**Neurospora crassa for Serine hydroxymethyltransferase, cytosolic**

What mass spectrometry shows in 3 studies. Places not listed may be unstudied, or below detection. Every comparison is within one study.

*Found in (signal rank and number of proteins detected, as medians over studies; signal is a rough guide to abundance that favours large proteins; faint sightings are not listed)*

• cultured cells [no. 18 of 3200 (2 studies, 10 to 27)]
• mycelium [no. 41 of 3600 (1 study)]
• conidia [no. 80 of 3600 (1 study)]